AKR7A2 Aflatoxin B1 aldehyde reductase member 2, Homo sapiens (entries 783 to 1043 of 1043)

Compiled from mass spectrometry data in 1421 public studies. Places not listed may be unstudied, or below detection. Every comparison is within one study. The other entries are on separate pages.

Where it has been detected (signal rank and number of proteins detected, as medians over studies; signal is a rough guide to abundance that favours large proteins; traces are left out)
• UT-7 cells | #2800 of 5900 (1 study)
• CD4+ CAR-T cells | #2600 of 5100 (1 study)
• cultured breast cell line | #3000 of 6900 (1 study)
• SCaBER cells | #2700 of 5400 (1 study)
• BE(2)-C cells | #3100 of 7400 (1 study)
• OV231 cells | #3100 of 7200 (1 study)
• AGS cells | #2700 of 5300 (3 studies, 2400 to 2800)
• limbal epithelial stem cells | #2400 of 4100 (1 study)
• KMS-34 cells | #2600 of 4700 (1 study)
• NCI-H1568 cells | #3200 of 7200 (1 study)
• SCC61 cells | #2200 of 3300 (1 study)
• SK-N-BE(2) cells (Homo sapiens with Human alphaherpesvirus 3) | #2900 of 5600 (1 study)
• HEK293T cells (Homo sapiens with Severe acute respiratory syndrome coronavirus 2) | #2800 of 5200 (1 study)
• SQ20B cells | #2200 of 3200 (1 study)
• mesangial cells | #3300 of 6800 (1 study)
• A549-hACE2 cells (Homo sapiens with Severe acute respiratory syndrome coronavirus 2) | #3300 of 6700 (1 study)
• A549-hACE2 cells | #3300 of 6700 (1 study)
• QH cells | #2400 of 3500 (1 study)
• urothelial cells | #3500 of 7500 (1 study)
• urothelial cells (Homo sapiens with BK polyomavirus) | #3600 of 7500 (1 study)
• HCCLM3 cells | #3200 of 5800 (1 study)
• Flp-In T-REx 293 cells | #3900 of 8300 (1 study)
• NIH:OVCAR-3 cells | #3000 of 4900 (1 study)
• A549 cells (Homo sapiens with Human adenovirus C serotype 5) | #3300 of 5600 (1 study)
• PEO1 cells | #3500 of 6300 (1 study)
• MAST109 cells | #4300 of 8700 (1 study)
• Mast97 cells | #4400 of 8700 (1 study)
• bile duct | #3200 of 4600 (1 study)
• KCNR cells | #4600 of 8700 (1 study)
• vertebra bone marrow | #3700 of 5400 (1 study)
• JJN-3 cells | #5500 of 8400 (1 study)

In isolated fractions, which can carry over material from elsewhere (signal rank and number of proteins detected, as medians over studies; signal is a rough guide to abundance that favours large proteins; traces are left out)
• liver, mitochondria | #72 of 520 (1 study)
• IMR-90 cells, soluble fraction | #370 of 7100 (1 study)
• hippocampus, RIPA buffer extract | #290 of 4200 (1 study)
• retina, extracellular vesicles | #170 of 1300 (1 study)
• seminal plasma, extracellular vesicles | #250 of 2200 (1 study)
• breast adipose tissue, extracellular vesicles | #260 of 2300 (1 study)
• HEK293F cells, cytoplasm | #460 of 5700 (1 study)
• THP-1 cells, culture medium | #290 of 2000 (1 study)
• retina, RIPA buffer extract | #450 of 4600 (1 study)
• MIA PaCa-2 cells, soluble fraction | #320 of 2000 (1 study)
• HEK293F cells, cytosol | #410 of 2900 (1 study)
• Brodmann area 39 cortex, sarkosyl-insoluble fraction | #290 of 1200 (1 study)
• foreskin fibroblasts, cytoplasm | #680 of 5900 (1 study)
• engineered vascular tissue, ECM-enriched extract (guanidine) | #800 of 7800 (1 study)
• MIHA cells, extracellular vesicles | #380 of 1800 (1 study)
• Caco-2 cells, culture medium | #420 of 2000 (1 study)
• DOK cells, migrasomes | #450 of 2300 (1 study)
• MHCCLM3 cells, extracellular vesicles | #380 of 1500 (1 study)
• neutrophils, cytosol | #390 of 1500 (1 study)
• engineered vascular tissue, soluble extract | #940 of 8100 (1 study)
• spinal cord, synaptoneurosomes | #800 of 5500 (1 study)
• Jurkat cells, extracellular vesicles | #610 of 3100 (2 studies, 360 to 850)
• blood plasma, depleted of abundant proteins | #580 of 2800 (2 studies, 120 to 1000)
• MHCC97L cells, extracellular vesicles | #420 of 1500 (1 study)
• urine, extracellular vesicles | #530 of 2200 (4 studies, 140 to 670)
• lung, soluble fraction | #550 of 2300 (1 study)
• apoptotic bodies, extracellular vesicles | #550 of 2200 (1 study)
• HCT116 cells, cytoplasm | #660 of 3200 (1 study)
• amniotic fluid, extracellular vesicles | #750 of 4100 (2 studies, 610 to 890)
• Expi293F cells, extracellular vesicles | #630 of 2900 (1 study)
• retinal pigment epithelium, mitochondria-enriched fraction | #760 of 4100 (1 study)
• liver, RIPA-soluble fraction | #610 of 2200 (1 study)
• LNCaP cells, extracellular vesicles | #820 of 3800 (1 study)
• white matter, extracellular vesicles | #790 of 3500 (1 study)
• C-33 A cells, cytoplasm | #650 of 2300 (1 study)
• HEK293 cells, soluble fraction | #920 of 4300 (1 study)
• glomerulus, cellular fraction | #670 of 2300 (1 study)
• fibroblasts, cytosol | #1100 of 6100 (1 study)
• cerebral cortex, synaptoneurosomes | #1000 of 5400 (1 study)
• MOLM-14 cells, extracellular vesicles | #760 of 2800 (1 study)
• HBEC34-KT cells, culture medium | #1000 of 5000 (1 study)
• HEK293T cells, mitochondria | #760 of 2700 (1 study)
• fibroblasts, cytosol (Homo sapiens with Murine respirovirus) | #1100 of 5900 (1 study)
• HEK293 cells, cytosol | #890 of 3500 (1 study)
• HEK293 cells, mitochondria | #1300 of 6900 (3 studies, 670 to 1700)
• liver, low-speed pellet | #980 of 3600 (1 study)
• K562 cells, NP-40-soluble fraction | #1200 of 5400 (1 study)
• angular gyrus, Sarkosyl-soluble fraction | #1100 of 4000 (1 study)
• hippocampus, lysis buffer extract | #1100 of 4300 (1 study)
• HEK293F cells, microsomes | #1000 of 3500 (1 study)
• MDA-MB-231 cells, cytosol | #1200 of 4200 (1 study)
• retina, lysis buffer extract | #1200 of 4400 (1 study)
• metastatic melanoma tissue, extracellular vesicles | #1500 of 6000 (1 study)
• iPSC-derived cardiac fibroblast matrix, decellularized extracellular matrix | #1500 of 5700 (1 study)
• LAPC-4 cells, extracellular vesicles | #1600 of 5600 (1 study)
• angular gyrus, sarkosyl-insoluble fraction | #2000 of 7500 (1 study)

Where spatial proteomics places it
• cytosol | U2OS cells, SGBS adipocytes, SGBS preadipocytes, iPSC-CMs, CFBE41o- cells, A549 cells

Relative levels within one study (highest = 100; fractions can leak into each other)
• HCC1419 cells 100, T47D cells 66, BT-20 cells 62, MDA-MB-157 cells 59, down to CAL-51 cells 41
• MDA-MB-453 cells 100, SUM185PE cells 91, MDA-MB-231 cells 73, HCC2157 cells 73, down to MDA-MB-468 cells 48
• foreskin fibroblasts 100, embryoid bodies 61, induced pluripotent stem cells 35
• HT-29 cells 100, RKO cells 40, induced pluripotent stem cells 34
• foreskin fibroblasts 100, embryoid bodies 73, embryonic stem cells 41
• MM1 cells 100, EOL-1 cells 75, THP-1 cells 62, MOLM-13 cells 61, down to UT-7 cells 8
• SK-MEL-3 cells 100, G-361 cells 96, A375 cells 96, SK-MEL-1 cells 86, down to SH-4 cells 43
• COG-LL-394h cells 100, Kasumi-10 cells 85, PEER cells 75, TALL-104 cells 74, down to MOLT-4 cells 49
• TT cells 100, COR-L24 cells 57, SU.86.86 cells 30, KYSE-270 cells 20
• foreskin fibroblasts 100, 2102Ep cells 34, embryonic stem cells 19
• fractions of trophectoderm stem cells: whole 100, extracellular vesicles 86, nanovesicles 47
• Jurkat cells 100, CAL-33 cells 76, HEK293T cells 58, SK-N-AS cells 40
• SNU-387 cells 100, HepG2 cells 100, PLC/PRF/5 cells 79, HLF cells 68, down to SNU-182 cells 21
• MCF7 cells 100, SK-MEL-2 cells 97, A431 cells 97, K562 cells 92, down to SK-MEL-147 cells 44
• PANC-1 cells 100, HPAC cells 88, AsPC-1 cells 87, MIA PaCa-2 cells 70, down to Panc 10.05 cells 49
• HepG2 cells 100, SNU-387 cells 99, PLC/PRF/5 cells 78, HLF cells 68, down to SNU-182 cells 21
• NCI-H23 cells culture medium 100, NCI-H1975 cells culture medium 52, NCI-H1437 cells culture medium 39
• GIN28 cells 100, astrocytes 76, GIN31 cells 68, GIN8 cells 48
• GIN28 cells membranes 100, astrocytes membranes 61, GIN31 cells membranes 52, GIN8 cells membranes 35
• KURAMOCHI cells 100, OVSAHO cells 58, SK-OV-3 cells 43, CaOV3 cells 29, down to A2780 cells 9
• red blood cells 100, reticulocytes 33, bone marrow reticulocytes 20
• fractions of neural stem cells: cytosol 100, whole 83, nucleus 19
• MDA-MB-231 cells 100, MCF10A cells 66, BT-549 cells 47
• fractions of MDA-MB-231 cells: small extracellular vesicles 100, motile vesicles 78, large extracellular vesicles 59, blebbisomes 46

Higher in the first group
• 22Rv1 prostate cancer cells vs benign RWPE-1 cells, both in MEM [human 22Rv1 prostate cancer cells vs human RWPE-1 benign prostate epithelial cells]: 1.7x (n=3)
• CHIR99021 vs untreated [concentrated conditioned medium of human bone marrow-derived multipotent stromal cells cultured in serum-free medium]: 1.6x (n=4)
• CHIR99021 plus IFN-gamma vs untreated [concentrated conditioned medium of human bone marrow-derived multipotent stromal cells cultured in serum-free medium]: 1.8x (n=4)
• SARS-CoV-2 infection (24 h) vs mock [human Calu-3 cells]: 1.4x (n=3)
• day 25 vs day 0 of differentiation [human cerebral organoids derived from stem cells]: 1.6x (n=4)
• day 43 vs day 0 of differentiation [human cerebral organoids derived from stem cells]: 1.9x (n=4)
• day 70 vs day 0 of differentiation [human cerebral organoids derived from stem cells]: 2.1x (n=4)
• day 120 vs day 0 of differentiation [human cerebral organoids derived from stem cells]: 2.1x (n=4)
• cortical organoids (IDMA medium) vs undifferentiated iPSCs [10-week cortical organoids differentiated from human induced pluripotent stem cells vs human induced pluripotent stem cells (UCLiOO017-A-1 line)]: 2.8x (n=3)
• conversion into adipocyte-like cells vs non-converted fibroblasts [normal human dermal fibroblasts cultured in vitro]: 1.9x (n=6)
• 30 days of differentiation vs undifferentiated stem cells [human neocortex-derived neuroepithelial stem cell cultures]: 3.1x (n=3)
• 60 days of differentiation vs undifferentiated stem cells [human neocortex-derived neuroepithelial stem cell cultures]: 2.7x (n=3)
• 90 days of differentiation vs undifferentiated stem cells [human neocortex-derived neuroepithelial stem cell cultures]: 2.2x (n=3)
• 120 days of differentiation vs undifferentiated stem cells [human neocortex-derived neuroepithelial stem cell cultures]: 3.5x (n=2)
• embryoid body differentiation vs undifferentiated stem cells [embryoid bodies differentiated from human H9 embryonic stem cells vs human H9 embryonic stem cells]: 1.5x (n=3)
• embryoid body differentiation vs undifferentiated stem cells [embryoid bodies differentiated from human HS980 embryonic stem cells vs human HS980 embryonic stem cells]: 1.8x (n=3)
• gefitinib-resistant HCC827/GR vs parental HCC827 [human HCC827 lung adenocarcinoma cells]: 2.4x (n=3)
• 10 µM tebufenpyrad vs DMSO solvent control, 24 h [culture medium of differentiated human HepaRG cells]: 2.9x (n=3)
• day 12 of hepatogenic differentiation vs day 0 undifferentiated [human induced pluripotent stem cells undergoing hepatogenic differentiation]: 2.4x (n=4)
• day 12 of HC3X differentiation vs day 0 undifferentiated [human induced pluripotent stem cells undergoing hepatogenic differentiation]: 3.3x (n=4)
• day 20 of HC3X differentiation vs day 0 undifferentiated [human induced pluripotent stem cells undergoing hepatogenic differentiation]: 4.4x (n=4)
• Zika virus infection vs mock, in empty-vector control cells [human Huh7.5 hepatoma cells transduced with lentivirus]: 1.7x (n=4)
• dengue virus 2 infection vs mock, in empty-vector control cells [human Huh7.5 hepatoma cells transduced with lentivirus]: 1.6x (n=5)
• day 7 vs day 0 of differentiation [human imBMEP-A immortalized bone marrow erythroid progenitor cells]: 2.3x (n=8)
• serum starvation (0.01% FBS, 1 day) vs complete medium [proliferative early-passage human IMR90 lung fibroblasts]: 1.6x (n=3)
• induced hepatocytes vs iPSCs, both control [induced hepatocytes differentiated from human iPSCs in culture vs human induced pluripotent stem cells]: 2.3x (n=5)
• Ngn2-induced neurons (18 days) vs hiPSCs [human hiPSC-derived Ngn2-induced neurons vs human hiPSCs]: 3.3x (n=2)
• differentiation time point 10 vs time point 1 [human iPSC-derived NGN2-induced glutamatergic neurons]: 3.5x (n=2)
• day 2 vs day 0 of neuronal differentiation [H9 human embryonic stem cells differentiating into induced neurons by NGN2 induction]: 1.9x (n=2)
• day 4 vs day 0 of neuronal differentiation [H9 human embryonic stem cells differentiating into induced neurons by NGN2 induction]: 2.6x (n=2)
• day 6 vs day 0 of neuronal differentiation [H9 human embryonic stem cells differentiating into induced neurons by NGN2 induction]: 2.7x (n=2)
• day 8 vs day 0 of neuronal differentiation [H9 human embryonic stem cells differentiating into induced neurons by NGN2 induction]: 2.4x (n=2); this study has 2 more such comparisons
• 9 days of differentiation vs undifferentiated iPSCs [human iPSC-derived NGN2-induced glial-free excitatory neurons (igNeurons) differentiated from iPSCs]: 2.3x (n=3)
• day 40 neurons vs undifferentiated iPSCs [human iPSC-derived NGN2-induced glial-free excitatory neurons (igNeurons) differentiated from iPSCs]: 1.9x (n=3)
• day 7 of neuronal induction vs undifferentiated iPSCs [human iPSC-derived cells carrying doxycycline-inducible NGN2, cultured feeder-free]: 2.8x (n=3)
• day 14 of neuronal induction vs undifferentiated iPSCs [human iPSC-derived cells carrying doxycycline-inducible NGN2, cultured feeder-free]: 2.7x (n=3)
• iPSC-derived endothelial cells (day 21) vs undifferentiated iPSCs [human iPSC-derived endothelial cells vs human induced pluripotent stem cells]: 2.3x (n=3)
• day 17 of differentiation vs day 0 [human induced pluripotent stem cells differentiated into keratinocytes in culture]: 2.9x (n=5)
• day 3 of neuronal differentiation vs undifferentiated iPSCs [human KOLF2.1J iPSCs differentiated into neurons in culture]: 2.2x (n=5)
• day 7 of neuronal differentiation vs undifferentiated iPSCs [human KOLF2.1J iPSCs differentiated into neurons in culture]: 1.6x (n=5)
• day 10 of neuronal differentiation vs undifferentiated iPSCs [human KOLF2.1J iPSCs differentiated into neurons in culture]: 2.1x (n=5)
• day 14 of neuronal differentiation vs undifferentiated iPSCs [human KOLF2.1J iPSCs differentiated into neurons in culture]: 2.2x (n=5); this study has 2 more such comparisons
• day 21 of differentiation vs day 0 iPSCs [human Ff-I01 iPSCs differentiated into hepatocyte-like cells in 2D culture]: 1.5x (n=3)
• day 15 of differentiation vs day 0, wild type [human LUHMES cells differentiated towards neurons in culture]: 2.2x (n=3)
• TGF-β1 (10 days) vs untreated [human MCF10A cells]: 1.3x (n=2)
• STARD7 shRNA knockdown vs control shRNA [human MCF7 breast cancer cells]: 1.7x (n=3)
• palbociclib (7 days) vs DMSO, serum-free medium for the last 24 h [human MDA-MB-231 breast cancer cells]: 1.3x (n=3)
• radioresistant vs parental (radiosensitive) [human MDA-MB-231 triple-negative breast cancer cells]: 1.8x (n=3)
• formalin-fixed paraffin-embedded vs fresh frozen preservation [WHO grade I meningioma tumour tissue from patients]: 1.9x (n=8)
• CAF-induced MDSC vs immature dendritic cells [monocyte-derived myeloid cells from healthy human blood donors]: 1.8x (n=3)
• day 21 neural stem cells vs day 0 iPSCs [3D neural stem cell spheroids derived from human SBAD2 iPSCs by neural induction vs human SBAD2 induced pluripotent stem cells]: 6x (n=5)
• RMC-7977 (168 h) vs DMSO [human PANC-1 pancreatic cancer cells]: 1.7x (n=3)
• 5 uM brequinar (7 days) vs DMSO [human PaTu-8902 pancreatic cancer cells]: 1.6x (n=3)
• STAU1 knockdown vs control [human RD embryonal rhabdomyosarcoma cells]: 1.6x (n=3)
• erythrocytes vs circulating reticulocytes [human erythrocytes isolated from peripheral blood vs human circulating reticulocytes isolated from peripheral blood]: 2.8x (n=4)
• day 18 vs day 0 of neuronal induction, 2D culture [human ReNcell neural stem cells differentiated into neurons]: 2.1x (n=2)
• synovial sarcoma vs undifferentiated pleomorphic sarcoma [formalin-fixed paraffin-embedded soft tissue sarcoma tumours from patients]: 1.6x (n=8)
• 8 days vs 0 min of differentiation [human pluripotent stem cells differentiating into cerebral organoids]: 1.4x (n=4)
• MZ1-resistant vs parental [human SUM159 breast cancer cells]: 2.2x (n=4)
• semantic dementia vs non-demented controls [laser-microdissected grey matter of temporal cortex from human post-mortem brain]: 2.8x (n=22)
• early-onset Alzheimer's disease vs age-matched cognitively unimpaired younger controls [post-mortem middle temporal lobe grey matter from human donors]: 2.1x (n=11)
• late-onset Alzheimer's disease vs age-matched cognitively unimpaired older controls [post-mortem middle temporal lobe grey matter from human donors]: 1.5x (n=31)
• 2% DMSO vs N2B27 medium without DMSO [human naive pluripotent stem cells differentiated in 2D culture toward trophectoderm]: 1.9x
• temozolomide for 6 days vs untreated [human U251 glioblastoma cells under continuous temozolomide treatment]: 1.6x (n=5)
• reconditioning with whole blood vs decellularized [tissue-engineered human veins]: 1.9x (n=15)
• etoposide-resistant WERI-ETOR vs parental WERI-RB1 [human WERI-RB1 retinoblastoma cells]: 1.6x (n=5)

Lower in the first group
• TGS1 knockdown vs control shRNA [human acute myeloid leukaemia cells]: 1.5x (n=3)
• term vs second trimester gestation [extracellular vesicles isolated from human amniotic fluid]: 1.7x (n=6)
• ulcerative colitis affected area vs control [ascending colon biopsies from pediatric patients]: 1.5x (n=30)
• EBV infection (2 days) vs uninfected [primary B cells isolated from human peripheral blood and cultured]: 1.8x (n=3)
• EBV infection (4 days) vs uninfected [primary B cells isolated from human peripheral blood and cultured]: 2.3x (n=3)
• EBV infection (7 days) vs uninfected [primary B cells isolated from human peripheral blood and cultured]: 2.1x (n=3)
• EBV infection (14 days) vs uninfected [primary B cells isolated from human peripheral blood and cultured]: 1.8x (n=3)
• EBV infection (28 days) vs uninfected [primary B cells isolated from human peripheral blood and cultured]: 1.9x (n=3)
• 96 h after BCR stimulation vs before stimulation [primary chronic lymphocytic leukemia B cells from peripheral blood of patients, cultured ex vivo]: 1.6x (n=6)
• primary colorectal cancer tumour vs normal colon tissue [formalin-fixed paraffin-embedded tissue from colorectal cancer patients]: 1.5x (n=16)
• colorectal adenocarcinoma vs matched benign colonic mucosa [colorectal adenocarcinoma tissue of colorectal cancer patients vs colonic mucosa of colorectal cancer patients]: 1.5x (n=15)
• toxic epidermal necrolysis vs healthy skin [pan-cytokeratin-positive keratinocytes laser-microdissected from FFPE skin biopsies of people]: 1.6x (n=5)
• Barrett's esophagus vs normal esophagus [esophageal biopsies from humans]: 19x (n=5)
• L444P GCase overexpression vs empty vector [human Flp-In T-REx HEK293 cells inducibly expressing V5-FLAG-tagged GCase or empty vector]: 1.4x (n=2)
• HCMV infection (72 h) vs mock, in wild-type cells [human HFF-1 foreskin fibroblasts]: 2x (n=4)
• HCMV infection (72 h) vs mock, in ZAP knockout cells [human HFF-1 foreskin fibroblasts]: 1.6x (n=4)
• MG132 (from 2 h after infection) vs no MG132, in vaccinia virus infection at 12 h [human HFFF-TERT fibroblasts]: 1.3x (n=3)
• 50 µM mitragynine (24 h) vs DMSO vehicle [human HT-29 colorectal adenocarcinoma cells]: 1.6x (n=5)
• iPSC 201B7 vs parental dermal fibroblasts [human induced pluripotent stem cells 201B7 vs human dermal fibroblasts HDF1388 in culture]: 3.2x (n=3)
• day 60 vs day 5 of maturation, cTnC D65A mutant [human iPSC-derived cardiomyocytes]: 3x (n=3)
• day 4 of differentiation vs day 0 iPSCs [human Ff-I01 iPSCs differentiated into hepatocyte-like cells in 2D culture]: 1.4x (n=2)
• day 7 of differentiation vs day 0 iPSCs [human Ff-I01 iPSCs differentiated into hepatocyte-like cells in 2D culture]: 1.6x (n=3)
• chromophobe renal cell carcinoma tumour vs adjacent healthy kidney tissue [adjacent non-tumour kidney tissue from patients with chromophobe renal cell carcinoma]: 3.7x (n=10)
• hepatocellular carcinoma tumor vs adjacent non-tumor tissue [liver tissue from patients with hepatocellular carcinoma]: 2.2x (n=124)
• lymphocyte-rich hepatocellular carcinoma vs adjacent normal tissue [formalin-fixed paraffin-embedded liver tissue from patients with hepatocellular carcinoma]: 1.8x (n=13)
• hepatocellular carcinoma tumor vs adjacent non-tumorous liver [immune cell-depleted cell pellets (tumor, hepatocyte and stromal cells) from liver tissue of patients with hepatocellular carcinoma]: 1.8x (n=29)
• severe alcohol-related hepatitis vs healthy liver [RIPA-soluble protein fraction of human liver tissue]: 1.9x (n=11)
• pancreatic ductal adenocarcinoma vs normal [formalin-fixed paraffin-embedded pancreas tissue from people]: 1.9x (n=9)
• 48 h after enzymatic dissociation vs undissociated monolayer [human induced pluripotent stem cell-derived retinal pigment epithelium monolayers]: 1.4x (n=3)
• 7 days after wounding vs 1 day after wounding [full-thickness skin biopsies from leg wounds of healthy older adults]: 1.4x (n=14)
• chronic vs acute stimulation at day 6 [in vitro stimulated primary human T cells]: 1.7x (n=3)
• chronic vs acute stimulation at day 8 [in vitro stimulated primary human T cells]: 1.8x (n=3)
• TBXT-inhibiting DARPin D4 vs control DARPin E3_5, both with non-targeting sgRNA [human UM-Chor1 chordoma cells expressing Cas9]: 1.6x (n=3)

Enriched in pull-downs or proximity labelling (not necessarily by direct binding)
• nanoparticle set B enrichment vs no nanoparticles [human cerebrospinal fluid peptides in the flow-through of mixed-mode anion exchange glycopeptide enrichment]: quantified only in Nanoparticle B (n=2)
• alkyne probe ABP816 pull-down vs DMSO [streptavidin pull-downs of probe-labelled HEK293 cell lysate]: 3x (n=3)
• alkyne probe ABP865 pull-down vs DMSO [streptavidin pull-downs of probe-labelled HEK293 cell lysate]: 2.5x (n=3)
• anti-TOMM20 antibody vs control IgG [antibody-guided proximity-labeling pull-downs from human HEK293T cells]: 4.9x (n=3)
• endosome APEX2 (2xFYVE) vs cytosolic APEX2 (NES) [streptavidin pull-downs of APEX2-biotinylated proteins from human HEK293T cells]: 16x (n=3)
• late endosome/lysosome APEX2 (LAMTOR1) vs cytosolic APEX2 (NES) [streptavidin pull-downs of APEX2-biotinylated proteins from human HEK293T cells]: 8.8x (n=3)
• TLR7 probe vs IgG control [streptavidin pull-downs of cell-surface proximity-labelled human MEL562 melanoma cells]: 13x (n=3)
• HA-AURORA A pull-down vs empty vector control [anti-HA immunoprecipitates from thymidine-synchronized S-phase human MV4-11 cells]: quantified only in AURKA bait (n=2)
• HA-AURORA A pull-down vs empty vector control, both with RNase treatment [anti-HA immunoprecipitates from thymidine-synchronized S-phase human MV4-11 cells]: quantified only in AURKA bait +RNase (n=2)

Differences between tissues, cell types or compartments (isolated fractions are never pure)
• embryonal carcinoma cells vs foreskin fibroblasts [Homo sapiens]: 2.8x lower (n=3)
• primary adipocytes vs stromal vascular fraction [Homo sapiens]: 1.8x higher (n=7)
• anion exchange early peak vs protein extract [guanidine-HCl extracts of thoracic aortic aneurysm tissue from patients]: 2.2x lower (n=3)
• density fraction 4 (endo-lysosomal-enriched EVs) vs fraction 1 (plasma membrane-enriched EVs) [extracellular vesicles isolated by density gradient from postmortem brain tissue of individuals with Alzheimer's disease]: 1.5x lower (n=8)
• milk fat globule membrane fraction vs intact milk fat globules [washed milk fat globules from human breast milk]: 2.1x lower (n=12)
• nucleus vs cytosol, resting cells [Homo sapiens CD4+ T cells]: 3.6x lower (n=3)
• membrane/organelle fraction vs cytosol, resting cells [Homo sapiens CD4+ T cells]: 2.2x lower (n=3)
• isolated cerebral vessels vs bulk cortical tissue [cortical brain tissue of healthy adult humans]: 3.1x lower (n=4)
• nucleus vs cytoplasm in mock-infected cells [Homo sapiens cultured cells]: 7.8x lower (n=4)
• cultured fibroblasts vs cultured keratinocytes [Homo sapiens]: 2.5x higher (n=5)
• exomeres vs extracellular vesicle pellet, 2D culture [conditioned medium of human DiFi colorectal cancer cells]: 3.3x lower (n=3)
• supermeres vs extracellular vesicle pellet, 2D culture [conditioned medium of human DiFi colorectal cancer cells]: 10x lower (n=3)
• supermeres vs extracellular vesicle pellet, 3D culture [conditioned medium of human DiFi colorectal cancer cells]: quantified only in EV pellet 3D (n=3)
• embryonic stem cells vs foreskin fibroblasts [Homo sapiens]: 5.2x lower (n=3)
• fibroblasts vs iPSCs [Homo sapiens]: 2.3x higher (n=3)
• foreskin fibroblasts vs H9 embryonic stem cells [Homo sapiens]: 1.6x higher (n=3)
• foreskin fibroblasts vs HS980 embryonic stem cells [Homo sapiens]: 2.4x higher (n=3)
• nuclear vs cytoplasmic fraction, mock-infected [Homo sapiens foreskin fibroblasts]: 8.9x lower (n=3)
• HCT116 vs HCT15 cells, both with BSA vehicle [Homo sapiens]: 1.6x higher (n=6)
• nuclear fraction vs cytoplasmic fraction [Homo sapiens HEK293F cells]: 22x lower (n=4)
• hepatic stellate cells vs hepatocytes [Homo sapiens]: 5.1x lower (n=3)
• HepG2 cells vs PH5CH hepatocytes [Homo sapiens]: 2.4x higher (n=3)
• HT-29 cells vs iPSCs [Homo sapiens]: 2.9x higher (n=3)
• HUVECs vs iPSCs [Homo sapiens]: 2x higher (n=3)
• hiPS cells vs HEK293 cells, both carrying inducible KRAB-dCas9 [Homo sapiens]: 2x lower (n=3)
• KURAMOCHI vs OVSAHO cells [Homo sapiens]: 1.6x higher (n=6)
• KURAMOCHI vs NIHOVCAR3 cells [Homo sapiens]: 7.7x higher (n=6)
• KURAMOCHI vs CAOV3 cells [Homo sapiens]: 3.4x higher (n=6)
• liver sinusoidal endothelial cells vs hepatocytes [Homo sapiens]: 3.7x lower (n=3)
• nucleus vs whole cell input [human neural stem cells]: 4.2x lower (n=4)
• nucleus vs cytosol [human neural stem cells]: 5.3x lower (n=4)
• skull vs pelvis [Homo sapiens]: 1.6x higher (n=15)
• large extracellular vesicles vs cell lysate [human SW480 colorectal cancer cells]: 1.6x higher (n=3)
• small membrane-bound remnants vs cell lysate [human SW480 colorectal cancer cells]: 1.6x higher (n=3)
• fibroblast-like synoviocytes vs mesenchymal stromal cells [Homo sapiens]: 1.6x higher (n=5)
• extruded nanovesicles vs whole cell lysate [Homo sapiens trophectoderm stem cells]: 2.6x lower (n=5)
• whole adipose tissue vs stromal vascular fraction [Homo sapiens]: 1.5x higher (n=7)
• purified myelin vs white matter homogenate [Homo sapiens white matter]: 4.1x lower (n=2)
• white matter vs cortex in control brain [laser-microdissected formalin-fixed post-mortem human brain tissue]: 2.3x higher (n=3)

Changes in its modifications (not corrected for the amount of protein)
• K128 acetylation (O43488): HDAC3 knockout with catalytically inactive HDAC3 vs wild type [human HAP1 cells]: 1.5x lower (n=3)
• S255 phosphorylation (O43488): DYRK1B-SFB overexpression (doxycycline, 36 h) vs DYRK1B control line [human RPE1 epithelial cells]: 2.4x lower (n=2)